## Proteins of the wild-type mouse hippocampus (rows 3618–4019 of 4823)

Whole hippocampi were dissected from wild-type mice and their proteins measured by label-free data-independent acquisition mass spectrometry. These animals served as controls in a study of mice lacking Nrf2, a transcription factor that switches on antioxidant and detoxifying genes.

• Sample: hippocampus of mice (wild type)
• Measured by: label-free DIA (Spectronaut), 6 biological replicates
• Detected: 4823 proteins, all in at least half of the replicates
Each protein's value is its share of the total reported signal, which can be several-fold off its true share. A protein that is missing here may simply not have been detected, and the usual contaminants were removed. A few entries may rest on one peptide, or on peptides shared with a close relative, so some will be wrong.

rank	gene	accession	amount (ppm)	detected_in
3618	Elp5	Q99L85	6	6/6
3619	Abl2	Q4JIM5	6	6/6
3620	Smarca2	Q6DIC0	6	6/6
3621	Mapk1ip1l	Q8BH93	6	6/6
3622	Kiaa0319l	Q8K135	6	6/6
3623	Czib	Q8BHG2	6	6/6
3624	Rab27b	Q99P58	5.9	6/6
3625	Ppp2r2c	Q8BG02	5.9	5/6
3626	Kcnj6	P48542	5.9	6/6
3627	Serinc5	Q8BHJ6	5.9	6/6
3628	Dyrk3	Q922Y0	5.9	6/6
3629	Jph4	Q80WT0	5.9	6/6
3630	Gabra3	P26049	5.9	6/6
3631	Mrpl55	Q9CZ83	5.9	6/6
3632	Doc2a	Q7TNF0	5.9	6/6
3633	Hecw2	Q6I6G8	5.9	6/6
3634	Sf3b5	Q923D4	5.9	6/6
3635	Arln	Q99M08	5.9	6/6
3636	Bcap29	Q61334	5.9	6/6
3637	Maea	Q4VC33	5.9	6/6
3638	Slc7a4	Q8BLQ7	5.9	6/6
3639	Cyth3	O08967	5.9	6/6
3640	Gabrb2	P63137	5.8	6/6
3641	Rbm22	Q8BHS3	5.8	6/6
3642	Nhsl2	B1AXH1	5.8	6/6
3643	Pde4a	O89084	5.8	6/6
3644	Dkc1	Q9ESX5	5.8	6/6
3645	Tomm20	Q9DCC8	5.8	6/6
3646	Tmem50b	Q9D1X9	5.8	6/6
3647	Eif1a	Q60872	5.8	6/6
3648	Mterf2	Q8BKY8	5.8	6/6
3649	Rapgef4	Q9EQZ6	5.8	6/6
3650	Fam234b	Q8BYI8	5.8	6/6
3651	Gjc3	Q921C1	5.8	6/6
3652	Sec11a	Q9R0P6	5.8	6/6
3653	Polr2c	P97760	5.7	6/6
3654	Smarca1/Smarca5	Q6PGB8	5.7	6/6
3655	Txn2	P97493	5.7	6/6
3656	Slc25a31	Q3V132	5.7	6/6
3657	Ptdss1	Q99LH2	5.7	6/6
3658	Prkag2	Q91WG5	5.7	6/6
3659	Selenof	Q9ERR7	5.7	6/6
3660	Ptpn3	A2ALK8	5.7	6/6
3661	Shd	O88834	5.6	6/6
3662	Ciita	P79621	5.6	6/6
3663	Cnnm4	Q69ZF7	5.6	6/6
3664	Dhcr7	O88455	5.6	6/6
3665	Mrps34	Q9JIK9	5.6	6/6
3666	Scn3b	Q8BHK2	5.6	6/6
3667	Scg5	P12961	5.6	6/6
3668	Rpa3	Q9CQ71	5.6	6/6
3669	Pde10a	Q8CA95	5.6	5/6
3670	Podxl2	Q8CAE9	5.6	6/6
3671	Stk11	Q9WTK7	5.6	6/6
3672	Ace	P09470	5.6	6/6
3673	Yes1	Q04736	5.6	6/6
3674	Spcs1	Q9D958	5.6	6/6
3675	Hycc2	Q8C729	5.6	6/6
3676	Cluh	Q5SW19	5.6	6/6
3677	Pcsk1	P63239	5.6	6/6
3678	Smad4	P97471	5.6	6/6
3679	Synrg	Q5SV85	5.5	6/6
3680	Tmem106b	Q80X71	5.5	6/6
3681	Aak1	Q3UHJ0	5.5	6/6
3682	Q9D9H8	Q9D9H8	5.5	6/6
3683	Vamp4	O70480	5.5	6/6
3684	Efnb1	P52795	5.5	6/6
3685	Mtmr6	Q8VE11	5.5	6/6
3686	Ctnna2	Q61301	5.5	6/6
3687	Nrip3	Q9JJR9	5.5	6/6
3688	Mrpl23	O35972	5.5	6/6
3689	Rnf31	Q924T7	5.5	6/6
3690	Abhd3	Q91ZH7	5.4	6/6
3691	Tia1	P52912	5.4	6/6
3692	Ttc9	Q3V038	5.4	6/6
3693	Ubxn6	Q99PL6	5.4	6/6
3694	Grip1	Q925T6	5.4	6/6
3695	Uck1	P52623	5.4	6/6
3696	Ttc9c	Q810A3	5.4	6/6
3697	Pitx2	P97474	5.4	6/6
3698	Slc8a2	Q8K596	5.4	6/6
3699	Ecsit	Q9QZH6	5.4	6/6
3700	Hmgn5	Q9JL35	5.4	6/6
3701	Tph1	P17532	5.4	6/6
3702	Zpr1	Q62384	5.4	6/6
3703	Slc4a7	Q8BTY2	5.4	6/6
3704	Rnf141	Q99MB7	5.4	6/6
3705	Emc3	Q99KI3	5.4	6/6
3706	Asap1	Q9QWY8	5.4	6/6
3707	Kcnma1	Q08460	5.3	6/6
3708	Plec	Q9QXS1	5.3	6/6
3709	Pitpnc1	Q8K4R4	5.3	6/6
3710	Pisd	Q8BSF4	5.3	6/6
3711	Arglu1	Q3UL36	5.3	6/6
3712	Npl	Q9DCJ9	5.3	6/6
3713	Clpx	Q9JHS4	5.3	6/6
3714	Olfm2	Q8BM13	5.3	6/6
3715	Cdk5rap3	Q99LM2	5.3	6/6
3716	Shisa7	Q8C3Q5	5.3	6/6
3717	Hsd11b1	P50172	5.3	6/6
3718	Ndufaf4	Q9D1H6	5.3	6/6
3719	Atp13a1	Q9EPE9	5.3	6/6
3720	Slc10a5	Q5PT54	5.3	6/6
3721	Snph	Q80U23	5.3	6/6
3722	Dnajc19	Q9CQV7	5.3	6/6
3723	Amacr	O09174	5.3	6/6
3724	Ubr3	Q5U430	5.3	5/6
3725	Spag7	Q7TNE3	5.3	6/6
3726	Ipo11	Q8K2V6	5.3	6/6
3727	Rabep2	Q91WG2	5.2	6/6
3728	Smu1	Q3UKJ7	5.2	6/6
3729	Eppk1	Q8R0W0	5.2	5/6
3730	Acbd5	Q5XG73	5.2	6/6
3731	Hbb-bh0/Hbb-bh1	P04443	5.2	6/6
3732	Nucb2	P81117	5.2	6/6
3733	Rer1	Q9CQU3	5.2	6/6
3734	Ppil4	Q9CXG3	5.2	6/6
3735	Slc25a29	Q8BL03	5.2	6/6
3736	Plbd2	Q3TCN2	5.2	6/6
3737	Cdkn2aip	Q8BI72	5.2	6/6
3738	Slc3a2	P10852	5.2	6/6
3739	Mbnl1	Q9JKP5	5.1	6/6
3740	Mrps2	Q924T2	5.1	6/6
3741	Phospho1	Q8R2H9	5.1	6/6
3742	Wdr18	Q4VBE8	5.1	6/6
3743	Ttbk1	Q6PCN3	5.1	6/6
3744	Chd4	Q6PDQ2	5.1	6/6
3745	Larp6	Q8BN59	5.1	6/6
3746	Ptpmt1	Q66GT5	5.1	6/6
3747	Nlrp1b	A1Z198	5.1	6/6
3748	Gapvd1	Q6PAR5	5.1	6/6
3749	Dnajc10	Q9DC23	5.1	6/6
3750	Kbtbd2	G3X9X1	5.1	6/6
3751	Angel2	Q8K1C0	5.1	6/6
3752	Retreg3	Q9CQV4	5.1	6/6
3753	Xpo5	Q924C1	5.1	6/6
3754	Ccdc85a	Q5SP85	5.1	6/6
3755	Egfr	Q01279	5.1	6/6
3756	Plch1	Q4KWH5	5.1	6/6
3757	Sra1	Q80VJ2	5	6/6
3758	Cox7a2l	Q61387	5	6/6
3759	Oxa1l	Q8BGA9	5	6/6
3760	Sdf2	Q9DCT5	5	5/6
3761	Cspg5	Q71M36	5	6/6
3762	Prepl	Q8C167	5	6/6
3763	Mrpl17	Q9D8P4	5	6/6
3764	Vkorc1	Q9CRC0	5	6/6
3765	Ptprd	Q64487	5	6/6
3766	Mbd1	Q9Z2E2	5	6/6
3767	Smcr8	Q3UMB5	5	6/6
3768	Chmp1b1/Chmp1b2	Q99LU0	4.9	6/6
3769	Osgepl1	Q6PEB4	4.9	6/6
3770	Serinc1	Q9QZI8	4.9	6/6
3771	Gtf2a2	Q80ZM7	4.9	6/6
3772	Herc2	Q4U2R1	4.9	6/6
3773	Lrfn3	Q8BLY3	4.9	6/6
3774	Rab3ip	Q68EF0	4.9	6/6
3775	Ark2n	Q8BH50	4.9	6/6
3776	Myo1d	Q5SYD0	4.9	6/6
3777	Abcg2	Q7TMS5	4.9	6/6
3778	Nup35	Q8R4R6	4.9	6/6
3779	Kcnip2	Q9JJ69	4.9	6/6
3780	Ppp1r12a	Q9DBR7	4.9	6/6
3781	Csnk2a2ip	Q8CH19	4.9	6/6
3782	Ptn	P63089	4.9	6/6
3783	Igkc	P01837	4.9	6/6
3784	Itgb1	P09055	4.9	6/6
3785	Mlc1	Q8VHK5	4.8	6/6
3786	Acta1	P68134	4.8	6/6
3787	Lyrm2	Q8R033	4.8	6/6
3788	Scn3a	A2ASI5	4.8	6/6
3789	Mrpl21	Q9D1N9	4.8	6/6
3790	Tsc22d4	Q9EQN3	4.8	6/6
3791	Aldh1a2	Q62148	4.8	6/6
3792	Matk	P41242	4.8	6/6
3793	Vps8	Q0P5W1	4.8	6/6
3794	Gpld1	O70362	4.8	6/6
3795	Unc119b/Unc119	Q8C4B4	4.8	6/6
3796	Cmip	Q9D486	4.8	6/6
3797	Bag3	Q9JLV1	4.7	6/6
3798	Apod	P51910	4.7	6/6
3799	Prpf38a	Q4FK66	4.7	6/6
3800	Dync2h1	Q45VK7	4.7	6/6
3801	Chchd4	Q8VEA4	4.7	6/6
3802	Ranbp10	Q6VN19	4.7	6/6
3803	Lrrfip2	Q91WK0	4.7	6/6
3804	Zbtb8os	Q505B7	4.7	6/6
3805	Gigyf1	Q99MR1	4.7	6/6
3806	Lsm14b	Q8CGC4	4.7	6/6
3807	Shisa4	Q8CA71	4.7	6/6
3808	Polr2b	Q8CFI7	4.7	6/6
3809	Lamp5	Q9D387	4.6	6/6
3810	Slitrk1	Q810C1	4.6	6/6
3811	Fibcd1	A2AV25	4.6	6/6
3812	Chtop	Q9CY57	4.6	6/6
3813	Srprb	P47758	4.6	6/6
3814	Arih2	Q9Z1K6	4.6	6/6
3815	Tax1bp1	Q3UKC1	4.6	6/6
3816	Ppp1r3g	Q9CW07	4.6	6/6
3817	Grm4	Q68EF4	4.6	6/6
3818	Rab31	Q921E2	4.6	6/6
3819	Enpp2	Q9R1E6	4.6	5/6
3820	Vti1a	O89116	4.6	6/6
3821	Magi1	Q6RHR9	4.6	6/6
3822	Slc7a11	Q9WTR6	4.5	6/6
3823	Elavl3	Q60900	4.5	5/6
3824	Shkbp1	Q6P7W2	4.5	6/6
3825	Faf1	P54731	4.5	6/6
3826	Cpeb4	Q7TN98	4.5	6/6
3827	Srsf9	Q9D0B0	4.5	6/6
3828	Ttc5	Q99LG4	4.5	6/6
3829	Atp6v0a2	P15920	4.5	6/6
3830	Mief1	Q8BGV8	4.5	6/6
3831	Mrps31	Q61733	4.5	6/6
3832	Arsa	P50428	4.5	6/6
3833	Gca	Q8VC88	4.5	6/6
3834	Naa50	Q6PGB6	4.5	6/6
3835	Cbx1	P83917	4.5	6/6
3836	Snapin	Q9Z266	4.5	6/6
3837	Lrrfip1	Q3UZ39	4.5	6/6
3838	Casp3	P70677	4.4	6/6
3839	Msi1	Q61474	4.4	6/6
3840	Fuom	Q8R2K1	4.4	6/6
3841	Adnp	Q9Z103	4.4	6/6
3842	Nos1ap	Q9D3A8	4.4	6/6
3843	Rab27a	Q9ERI2	4.4	6/6
3844	Lrfn1	Q2WF71	4.4	6/6
3845	Nqo2	Q9JI75	4.4	6/6
3846	Derl1	Q99J56	4.4	6/6
3847	Fez1	Q8K0X8	4.4	6/6
3848	Camk1d	Q8BW96	4.4	6/6
3849	Supt5h	O55201	4.4	6/6
3850	Prr7	Q3V0I2	4.4	6/6
3851	Cyp26b1	Q811W2	4.3	6/6
3852	Rbis	Q0VG62	4.3	6/6
3853	Bloc1s1	O55102	4.3	6/6
3854	Mapk8	Q91Y86	4.3	6/6
3855	Eps8	Q08509	4.3	6/6
3856	Plekhb1	Q9QYE9	4.3	6/6
3857	Dcaf8	Q8N7N5	4.3	6/6
3858	Dst	Q91ZU6	4.3	5/6
3859	Tpd52l1	O54818	4.3	6/6
3860	Keap1	Q9Z2X8	4.3	6/6
3861	Fbll1	Q80WS3	4.3	6/6
3862	Ubac2	Q8R1K1	4.3	6/6
3863	Cnnm3	Q32NY4	4.3	6/6
3864	Gramd1b	Q80TI0	4.3	6/6
3865	Ston2	Q8BZ60	4.3	6/6
3866	Arhgap33	Q80YF9	4.3	6/6
3867	Kcna2	P63141	4.2	6/6
3868	Daglb	Q91WC9	4.2	6/6
3869	Luc7l3	Q5SUF2	4.2	6/6
3870	Aars2	Q14CH7	4.2	6/6
3871	Smap	Q9R0P4	4.2	6/6
3872	Tbrg4	Q91YM4	4.2	6/6
3873	Ncbp1	Q3UYV9	4.2	6/6
3874	Tmed2	Q9R0Q3	4.2	6/6
3875	Ppp1r16a	Q923M0	4.2	6/6
3876	Ncbp2	Q9CQ49	4.2	6/6
3877	Ovca2	Q9D7E3	4.2	6/6
3878	Mrps17	Q9CQE3	4.2	6/6
3879	Ift80	Q8K057	4.2	6/6
3880	Atxn2l	Q7TQH0	4.2	6/6
3881	Ctbp1	O88712	4.1	6/6
3882	Hnrnpd	Q60668	4.1	6/6
3883	Slc12a6	Q924N4	4.1	6/6
3884	Cxadr	P97792	4.1	6/6
3885	Mpped1/Mpped2	Q91ZG2	4.1	6/6
3886	Rbm39	Q8VH51	4.1	6/6
3887	Tmcc2	Q80W04	4.1	6/6
3888	Rpe	Q8VEE0	4.1	6/6
3889	Jagn1	Q5XKN4	4	6/6
3890	Mboat7	Q8CHK3	4	6/6
3891	Lmna	P48678	4	6/6
3892	Ptgs1	P22437	4	6/6
3893	Cwc15	Q9JHS9	4	6/6
3894	Ccdc51	Q3URS9	4	6/6
3895	Gdap2	Q9DBL2	4	6/6
3896	Wdr12	Q9JJA4	4	6/6
3897	Nfix	P70257	4	6/6
3898	Col6a1	Q04857	4	6/6
3899	Sf3b6	P59708	4	6/6
3900	Mta3	Q924K8	4	6/6
3901	Mvd	Q99JF5	4	6/6
3902	Acad10	Q8K370	4	6/6
3903	Vps29	Q9QZ88	4	6/6
3904	Cdc73	Q8JZM7	4	6/6
3905	Rpa1	Q8VEE4	4	6/6
3906	Crot	Q9DC50	4	6/6
3907	Atg101	Q9D8Z6	4	6/6
3908	H2ac21	Q64522	3.9	6/6
3909	Ighg/Ighg2a	P01863	3.9	6/6
3910	Mrps21	P58059	3.9	6/6
3911	Itgam	P05555	3.9	6/6
3912	Rpap3	Q9D706	3.9	6/6
3913	Ift25	Q9D6H2	3.9	6/6
3914	Prelp	Q9JK53	3.9	6/6
3915	Kcnb1	Q03717	3.9	6/6
3916	Tsc22d1	P62500	3.9	6/6
3917	Sap18	O55128	3.9	6/6
3918	Dhps	Q3TXU5	3.9	6/6
3919	Plscr3	Q9JIZ9	3.9	6/6
3920	Commd1	Q8K4M5	3.9	6/6
3921	Mpdu1	Q9R0Q9	3.9	6/6
3922	Mark2	Q05512	3.9	6/6
3923	Grid1	Q61627	3.9	6/6
3924	Arl5a	Q80ZU0	3.9	6/6
3925	Unc5a	Q8K1S4	3.8	6/6
3926	Synj2bp	Q9D6K5	3.8	6/6
3927	Prpf19	Q99KP6	3.8	6/6
3928	Tp53bp1	P70399	3.8	6/6
3929	Rnf34	Q99KR6	3.8	6/6
3930	Sirt3	Q8R104	3.8	6/6
3931	Gale	Q8R059	3.8	6/6
3932	Mrps28	Q9CY16	3.8	6/6
3933	Pnpt1	Q8K1R3	3.8	6/6
3934	Lsm5	P62322	3.8	6/6
3935	Ntrk3	Q6VNS1	3.8	6/6
3936	Tprkb	Q8QZZ7	3.8	6/6
3937	Fmnl2	A2APV2	3.8	6/6
3938	Prom1	O54990	3.8	6/6
3939	Amigo1	Q80ZD8	3.7	6/6
3940	Rp2	Q9EPK2	3.7	6/6
3941	Pgap1	Q3UUQ7	3.7	6/6
3942	Commd5	Q8R395	3.7	6/6
3943	Otub2	Q9CQX0	3.7	6/6
3944	Bysl	O54825	3.7	6/6
3945	Mecp2	Q9Z2D6	3.7	6/6
3946	Zfyve19	Q9DAZ9	3.7	6/6
3947	Pik3cb	Q8BTI9	3.7	6/6
3948	Sstr2	P30875	3.7	5/6
3949	Nav1	Q8CH77	3.7	6/6
3950	Prelid3a	Q8VE85	3.7	6/6
3951	Q9CRC3	Q9CRC3	3.7	6/6
3952	Snx18	Q91ZR2	3.7	6/6
3953	Osbpl6	Q8BXR9	3.7	6/6
3954	Txk	P42682	3.6	6/6
3955	Nelfb	Q8C4Y3	3.6	6/6
3956	Ift74	Q8BKE9	3.6	6/6
3957	Actb	P60710	3.6	6/6
3958	Spred1	Q924S8	3.6	6/6
3959	Ogfrl1	Q8VE52	3.6	6/6
3960	Ubqln1	Q8R317	3.6	6/6
3961	Nr2f2/Nr2f6/Nr2f1	P43135	3.6	6/6
3962	Kcmf1	Q80UY2	3.6	6/6
3963	Gfod2	Q9CYH5	3.6	6/6
3964	Lyrm7	Q9DA03	3.6	6/6
3965	Plbd1	Q8VCI0	3.6	5/6
3966	Mzt1	Q8BUR9	3.6	6/6
3967	Sec61a1	P61620	3.6	6/6
3968	Wnk1	P83741	3.6	6/6
3969	H2bc21	Q64524	3.6	6/6
3970	Rgs20	Q9QZB1	3.6	6/6
3971	Slc1a1	P51906	3.6	6/6
3972	Gpr162	Q3UN16	3.6	6/6
3973	Tor1aip1	Q921T2	3.6	6/6
3974	Bace1	P56818	3.5	6/6
3975	Ppp1r42	Q8R1Z4	3.5	6/6
3976	Hspa13	Q8BM72	3.5	6/6
3977	Mrps18b	Q99N84	3.5	6/6
3978	Dock4	P59764	3.5	6/6
3979	Rbck1	Q9WUB0	3.5	6/6
3980	Iah1	Q9DB29	3.5	5/6
3981	Kctd6	Q8BNL5	3.5	6/6
3982	Bcar1	Q61140	3.5	6/6
3983	Mrps7	Q80X85	3.5	6/6
3984	Ogdh	Q60597	3.5	6/6
3985	Abhd4	Q8VD66	3.5	6/6
3986	H1-5	P43276	3.5	6/6
3987	Nudt14	Q9D142	3.5	6/6
3988	Pkig	O70139	3.5	6/6
3989	Cdk2ap1/Cdk2ap2	O35207	3.5	6/6
3990	Elp2	Q91WG4	3.5	6/6
3991	Dut	Q9CQ43	3.5	6/6
3992	Sh2b1	Q91ZM2	3.4	6/6
3993	Lingo2	Q3URE9	3.4	6/6
3994	Tmem132a	Q922P8	3.4	6/6
3995	Lmbrd2	Q8C561	3.4	6/6
3996	Myl3	P09542	3.4	6/6
3997	Cars2	Q8BYM8	3.4	5/6
3998	Septin10	Q8C650	3.4	6/6
3999	Cyct	P00015	3.4	6/6
4000	Rnf112	Q96DY5	3.4	6/6
4001	Otud7a	Q8R554	3.4	6/6
4002	Gne	Q91WG8	3.4	6/6
4003	Ppp1r11	Q8K1L5	3.4	6/6
4004	Add1	Q9QYC0	3.4	6/6
4005	Focad	A2AKG8	3.4	5/6
4006	Spock1	Q62288	3.4	6/6
4007	Stau2	Q8CJ67	3.4	6/6
4008	Tmem205	Q91XE8	3.4	6/6
4009	Ube2f	Q9CY34	3.4	6/6
4010	Grb10	Q60760	3.4	6/6
4011	Cdc37l1	Q9CZP7	3.4	6/6
4012	Plppr1	Q8BFZ2	3.4	6/6
4013	Scn1a	A2APX8	3.4	6/6
4014	Sh3glb2	Q8R3V5	3.4	6/6
4015	Nfib	P97863	3.3	6/6
4016	Ppig	A2AR02	3.3	6/6
4017	Mrpl19	Q9D338	3.3	6/6
4018	Adk	P55264	3.3	6/6
4019	Ubap2	Q91VX2	3.3	6/6